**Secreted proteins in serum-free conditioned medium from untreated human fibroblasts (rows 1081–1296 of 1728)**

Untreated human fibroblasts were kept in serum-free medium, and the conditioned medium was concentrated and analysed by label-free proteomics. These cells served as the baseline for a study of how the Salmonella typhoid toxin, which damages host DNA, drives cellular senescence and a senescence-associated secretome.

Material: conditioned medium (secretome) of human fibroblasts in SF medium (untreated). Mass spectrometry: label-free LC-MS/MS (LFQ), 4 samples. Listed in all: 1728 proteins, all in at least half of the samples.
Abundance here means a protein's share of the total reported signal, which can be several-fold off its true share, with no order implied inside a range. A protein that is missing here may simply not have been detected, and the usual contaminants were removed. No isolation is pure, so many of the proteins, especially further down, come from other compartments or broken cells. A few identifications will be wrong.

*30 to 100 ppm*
{"gene": "AASDHPPT", "known location": "cytoplasm and cytosol"}
{"gene": "ACY1", "known location": "cytoplasm"}
{"gene": "ACYP1", "known location": ""}
{"gene": "ADGRG6", "known location": "cell membrane"}
{"gene": "AMPD2", "known location": ""}
{"gene": "ANXA5", "known location": ""}
{"gene": "AP1G1", "known location": "Golgi and cytoplasmic vesicle"}
{"gene": "AP2M1", "known location": "cell membrane and membrane"}
{"gene": "ARPC3", "known location": "cytoplasm and cytoskeleton"}
{"gene": "ATP1B3", "known location": "apical cell membrane and basolateral cell membrane"}
{"gene": "ATP6AP2", "known location": "endoplasmic reticulum and lysosome"}
{"gene": "ATP6V1D", "known location": "membrane and cytoplasmic vesicle"}
{"gene": "ATXN10", "known location": "cytoplasm and perinuclear region"}
{"gene": "AZGP1", "known location": "secreted"}
{"gene": "B3GNT2", "known location": "Golgi"}
{"gene": "B4GAT1", "known location": "Golgi"}
{"gene": "BAG2", "known location": ""}
{"gene": "BANF1", "known location": "nucleus and chromosome"}
{"gene": "BID", "known location": "cytoplasm and mitochondrion"}
{"gene": "BIN1", "known location": "nucleus and cytoplasm"}
{"gene": "BROX", "known location": "nucleus"}
{"gene": "BZW1", "known location": ""}
{"gene": "C11orf54", "known location": "nucleus and cytoplasm"}
{"gene": "C1QBP", "known location": "mitochondrion and nucleus"}
{"gene": "CAB39", "known location": "cytoplasm"}
{"gene": "CASP3", "known location": "cytoplasm"}
{"gene": "CBFB", "known location": "nucleus"}
{"gene": "CBS", "known location": "cytoplasm and nucleus"}
{"gene": "CCDC80", "known location": "secreted and extracellular space"}
{"gene": "CD55", "known location": "cell membrane and secreted"}
{"gene": "CDK2", "known location": "cytoplasm and cytoskeleton"}
{"gene": "CHCHD4", "known location": "mitochondrion"}
{"gene": "CLEC3B", "known location": "secreted"}
{"gene": "CLUH", "known location": ""}
{"gene": "COPS6", "known location": "nucleus and cytoplasm"}
{"gene": "CRTAP", "known location": "secreted and extracellular space"}
{"gene": "CSK", "known location": "cytoplasm and cell membrane"}
{"gene": "CSTF1", "known location": "nucleus"}
{"gene": "CSTF3", "known location": "nucleus"}
{"gene": "CTBS", "known location": "lysosome"}
{"gene": "CYFIP1", "known location": "cytoplasm and perinuclear region"}
{"gene": "DCTN1", "known location": "cytoplasm and cytoskeleton"}
{"gene": "DCTN2", "known location": "cytoplasm and cytoskeleton"}
{"gene": "DDX17", "known location": "nucleus and nucleolus"}
{"gene": "DFFA", "known location": "cytoplasm"}
{"gene": "DNAH2", "known location": "cytoplasm and cytoskeleton"}
{"gene": "DNAJA1", "known location": "membrane and cytoplasm"}
{"gene": "DNAJC8", "known location": "nucleus"}
{"gene": "DNM1L", "known location": "cytoplasm and cytosol"}
{"gene": "DUSP3", "known location": "nucleus and cytoplasm"}
{"gene": "ECE1", "known location": "cell membrane"}
{"gene": "EFTUD2", "known location": "nucleus"}
{"gene": "EIF2S2", "known location": "cytoplasm and cytosol"}
{"gene": "EIF3J", "known location": "cytoplasm"}
{"gene": "EIF3K", "known location": "nucleus and cytoplasm"}
{"gene": "EIF5B", "known location": "cytoplasm"}
{"gene": "ENSA", "known location": "cytoplasm"}
{"gene": "EPHA4", "known location": "cell membrane and cell projection"}
{"gene": "EPHB4", "known location": "cell membrane"}
{"gene": "EXOSC7", "known location": "nucleus and nucleolus"}
{"gene": "FERMT2", "known location": "cytoplasm and cell cortex"}
{"gene": "FGFRL1", "known location": "membrane"}
{"gene": "FRAS1", "known location": "cell membrane"}
{"gene": "FSTL3", "known location": "secreted and nucleus"}
{"gene": "FXR1", "known location": "cytoplasm and cytoplasmic ribonucleoprotein granule"}
{"gene": "GALNT6", "known location": "Golgi"}
{"gene": "GFPT1", "known location": ""}
{"gene": "GLA", "known location": "lysosome"}
{"gene": "GMFB", "known location": ""}
{"gene": "GNB2", "known location": "cytoplasm and perinuclear region"}
{"gene": "GNPDA2", "known location": "cytoplasm"}
{"gene": "GUSB", "known location": "lysosome"}
{"gene": "H1-4/H1-3", "known location": "nucleus and chromosome"}
{"gene": "HAGH", "known location": "mitochondrion and cytoplasm"}
{"gene": "HCFC1", "known location": "cytoplasm and nucleus"}
{"gene": "HDLBP", "known location": "cytoplasm and nucleus"}
{"gene": "HEBP2", "known location": "cytoplasm and mitochondrion"}
{"gene": "HHIP", "known location": "cell membrane and secreted"}
{"gene": "HIKESHI", "known location": "cytoplasm and cytosol"}
{"gene": "HLA-B", "known location": "cell membrane and endoplasmic reticulum"}
{"gene": "HLA-C", "known location": "cell membrane and endoplasmic reticulum"}
{"gene": "HMOX1", "known location": "endoplasmic reticulum"}
{"gene": "HNRNPDL", "known location": "nucleus and cytoplasm"}
{"gene": "HNRNPF", "known location": "nucleus and nucleoplasm"}
{"gene": "HNRNPM", "known location": "nucleus and nucleolus"}
{"gene": "HSPBP1", "known location": ""}
{"gene": "HYPK", "known location": "nucleus and cytoplasm"}
{"gene": "IARS2", "known location": "mitochondrion"}
{"gene": "IFI16", "known location": "nucleus and cytoplasm"}
{"gene": "IGF2", "known location": "secreted"}
{"gene": "IL11", "known location": "secreted"}
{"gene": "INHBA", "known location": "secreted"}
{"gene": "IPO11", "known location": "cytoplasm and nucleus"}
{"gene": "IPO4", "known location": "cytoplasm and nucleus"}
{"gene": "IRGQ", "known location": "lysosome and cytoplasmic vesicle"}
{"gene": "ITFG1", "known location": "secreted and membrane"}
{"gene": "ITGAV", "known location": "cell membrane and cell junction"}
{"gene": "ITM2B", "known location": "Golgi and cell membrane"}
{"gene": "KHSRP", "known location": "nucleus and cytoplasm"}
{"gene": "KIF5B", "known location": "cytoplasm and cytoskeleton"}
{"gene": "KIFBP", "known location": "cytoplasm and cytoskeleton"}
{"gene": "LSM4", "known location": "nucleus"}
{"gene": "LYPLAL1", "known location": "cytoplasm and cytosol"}
{"gene": "MAD2L1", "known location": "nucleus and chromosome"}
{"gene": "MAPK14", "known location": "cytoplasm and nucleus"}
{"gene": "MATR3", "known location": "nucleus"}
{"gene": "MCM4", "known location": "nucleus and chromosome"}
{"gene": "MCM5", "known location": "nucleus and chromosome"}
{"gene": "MCMBP", "known location": "nucleus"}
{"gene": "MCTS1", "known location": "cytoplasm"}
{"gene": "METRNL", "known location": "secreted"}
{"gene": "MGAT1", "known location": "Golgi and cytoplasm"}
{"gene": "NAA25", "known location": "cytoplasm"}
{"gene": "NAE1", "known location": "cell membrane"}
{"gene": "NCBP1", "known location": "nucleus and cytoplasm"}
{"gene": "NCKAP1", "known location": "cell membrane and cell projection"}
{"gene": "NDST1", "known location": "Golgi"}
{"gene": "NHERF1", "known location": "cytoplasm and apical cell membrane"}
{"gene": "NHERF2", "known location": "endomembrane system and nucleus"}
{"gene": "NHLRC2", "known location": "cytoplasm and cytosol"}
{"gene": "NIBAN2", "known location": "cytoplasm and cytosol"}
{"gene": "NIT1", "known location": "mitochondrion and cytoplasm"}
{"gene": "NMT1", "known location": "cytoplasm and cytosol"}
{"gene": "NNMT", "known location": "cytoplasm"}
{"gene": "NRBP1", "known location": "cytoplasm and cell cortex"}
{"gene": "NSUN2", "known location": "nucleus and nucleolus"}
{"gene": "NT5C", "known location": "cytoplasm"}
{"gene": "NUDT1", "known location": "cytoplasm and cytosol"}
{"gene": "NUDT15", "known location": ""}
{"gene": "NUP37", "known location": "chromosome and centromere"}
{"gene": "NUTF2", "known location": "cytoplasm and cytosol"}
{"gene": "OSCAR", "known location": "secreted and cell membrane"}
{"gene": "PARVA", "known location": "cell junction and focal adhesion"}
{"gene": "PBK", "known location": ""}
{"gene": "PDCD10", "known location": "cytoplasm and Golgi"}
{"gene": "PDCD6", "known location": "endoplasmic reticulum and cytoplasmic vesicle"}
{"gene": "PDE12", "known location": "mitochondrion"}
{"gene": "PDLIM1", "known location": "cytoplasm and cytoskeleton"}
{"gene": "PDLIM7", "known location": "cytoplasm and cytoskeleton"}
{"gene": "PEA15", "known location": "cytoplasm"}
{"gene": "PFDN4", "known location": "nucleus and cytoplasm"}
{"gene": "PIR", "known location": "nucleus and cytoplasm"}
{"gene": "PLA2G15", "known location": "lysosome and secreted"}
{"gene": "PLRG1", "known location": "nucleus"}
{"gene": "POGLUT1", "known location": "endoplasmic reticulum"}
{"gene": "PPA2", "known location": "mitochondrion"}
{"gene": "PPIE", "known location": "nucleus"}
{"gene": "PPM1F", "known location": ""}
{"gene": "PPME1", "known location": ""}
{"gene": "PPT1", "known location": "lysosome and secreted"}
{"gene": "PRCP", "known location": "lysosome"}
{"gene": "PRKAR1A", "known location": "cell membrane"}
{"gene": "PRPF4", "known location": "nucleus"}
{"gene": "PRPS2", "known location": ""}
{"gene": "PSMB7", "known location": "cytoplasm and nucleus"}
{"gene": "PSMC4", "known location": "cytoplasm and nucleus"}
{"gene": "PSMD14", "known location": ""}
{"gene": "PSMD8", "known location": ""}
{"gene": "PTPRU", "known location": "cell junction and cell membrane"}
{"gene": "PXN", "known location": "cytoplasm and cytoskeleton"}
{"gene": "RAB14", "known location": "recycling endosome and early endosome membrane"}
{"gene": "RAB2A", "known location": "endoplasmic reticulum and melanosome"}
{"gene": "RABGGTA", "known location": ""}
{"gene": "RCC1", "known location": "nucleus and chromosome"}
{"gene": "RCN2", "known location": "endoplasmic reticulum"}
{"gene": "RCN3", "known location": "endoplasmic reticulum"}
{"gene": "RGMB", "known location": "cell membrane and membrane raft"}
{"gene": "RO60", "known location": "cytoplasm"}
{"gene": "RPL18A", "known location": "cytoplasm"}
{"gene": "RPS10-NUDT3", "known location": ""}
{"gene": "RPS2", "known location": "cytoplasm and nucleus"}
{"gene": "RPS27L/RPS27", "known location": ""}
{"gene": "RRBP1", "known location": "endoplasmic reticulum"}
{"gene": "RRM1", "known location": "cytoplasm"}
{"gene": "RTCB", "known location": "nucleus and cytoplasm"}
{"gene": "RTN4", "known location": "endoplasmic reticulum and cell membrane"}
{"gene": "SAE1", "known location": "nucleus"}
{"gene": "SAFB", "known location": "nucleus"}
{"gene": "SDF2", "known location": "secreted"}
{"gene": "SEC23A", "known location": "cytoplasmic vesicle and copii-coated vesicle membrane"}
{"gene": "SEC24C", "known location": "cytoplasmic vesicle and copii-coated vesicle membrane"}
{"gene": "SEPHS1", "known location": "cell membrane and nucleus"}
{"gene": "SEPTIN7", "known location": "cytoplasm and chromosome"}
{"gene": "SERPINA1", "known location": "secreted and endoplasmic reticulum"}
{"gene": "SERPINB1", "known location": "secreted and cytoplasm"}
{"gene": "SEZ6L2", "known location": "cell membrane and endoplasmic reticulum"}
{"gene": "SF3A1", "known location": "nucleus"}
{"gene": "SF3B1", "known location": "nucleus"}
{"gene": "SGCE", "known location": "cell membrane and sarcolemma"}
{"gene": "SH3KBP1", "known location": "cytoplasm and cytoskeleton"}
{"gene": "SLC16A1", "known location": "cell membrane and basolateral cell membrane"}
{"gene": "SLC44A1", "known location": "cell membrane and mitochondrion"}
{"gene": "SNRPA", "known location": "nucleus"}
{"gene": "SNU13", "known location": "nucleus and nucleolus"}
{"gene": "SPAG9", "known location": "cytoplasm and perinuclear region"}
{"gene": "SRSF1", "known location": "cytoplasm and nucleus"}
{"gene": "SRSF2", "known location": "nucleus and nucleoplasm"}
{"gene": "STK24", "known location": "cytoplasm and nucleus"}
{"gene": "STUB1", "known location": "cytoplasm and nucleus"}
{"gene": "SWAP70", "known location": "cytoplasm and cell membrane"}
{"gene": "TCEA1", "known location": "nucleus"}
{"gene": "TENM3", "known location": "cell membrane and cell projection"}
{"gene": "THUMPD1", "known location": ""}
{"gene": "TIPRL", "known location": "cytoplasm"}
{"gene": "TNPO3", "known location": "nucleus and cytoplasm"}
{"gene": "TRIP13", "known location": ""}
{"gene": "UBAP2L", "known location": "nucleus and chromosome"}
{"gene": "UBE2G1", "known location": ""}
{"gene": "UBE2S", "known location": ""}
{"gene": "UBQLN1", "known location": "cytoplasm and nucleus"}
{"gene": "UCHL5", "known location": "cytoplasm and nucleus"}
{"gene": "UMPS", "known location": ""}
{"gene": "UXS1", "known location": "Golgi"}
{"gene": "VBP1", "known location": "cytoplasm and nucleus"}
{"gene": "VTA1", "known location": "cytoplasm and endosome membrane"}
{"gene": "WDR82", "known location": "nucleus and chromosome"}